Danio rerio Cytochrome c (cyc)

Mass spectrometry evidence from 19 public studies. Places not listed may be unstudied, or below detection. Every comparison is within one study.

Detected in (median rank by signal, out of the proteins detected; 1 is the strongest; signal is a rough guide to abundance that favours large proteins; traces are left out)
* ventricle — no. 81 of 5000 (1 study)
* atrium — no. 110 of 5300 (1 study)
* heart — no. 68 of 1200 (1 study)
* heart atrium — no. 85 of 830 (1 study)
* heart ventricle — no. 70 of 440 (1 study)
* retina — no. 120 of 1300 (1 study)
* telencephalon — no. 99 of 700 (1 study)
* medulla oblongata — no. 97 of 580 (1 study)
* tectum and habenula — no. 110 of 720 (1 study)
* liver — no. 350 of 3000 (2 studies, 210 to 480)
* larval trunk — no. 520 of 5700 (1 study)
* eye — no. 470 of 2700 (1 study)
* embryo — no. 710 of 5700 (2 studies, 320 to 1100)
* endothelial cells — no. 440 of 2000 (1 study)
* PAC2 cells — no. 890 of 6400 (1 study)
* gut — no. 260 of 480 (1 study)
* sperm — no. 1100 of 4700 (1 study)
* larva — no. 600 of 1300 (3 studies, 370 to 800)
* testis — no. 690 of 1100 (1 study)

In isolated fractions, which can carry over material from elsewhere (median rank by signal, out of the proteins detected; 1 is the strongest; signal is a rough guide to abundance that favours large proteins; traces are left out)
* retina photoreceptors, outer segments — no. 290 of 1000 (1 study)

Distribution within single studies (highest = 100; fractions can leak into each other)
* fractions of heart ventricle: whole 100, half-decellularized extracellular matrix 39, decellularized extracellular matrix 30

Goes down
* bbs1 knockout vs wild type, in whole eyes of adult zebrafish: 1.7× (n=4)
* day 28 (late stationary phase) vs day 4 (early exponential phase), in zebrafish PAC2 embryonic cell line cultured cells: 2× (n=3)
* day 18 (early stationary phase) vs day 7 (mid-exponential phase), in zebrafish PAC2 embryonic cell line cultured cells: 1.7× (n=3)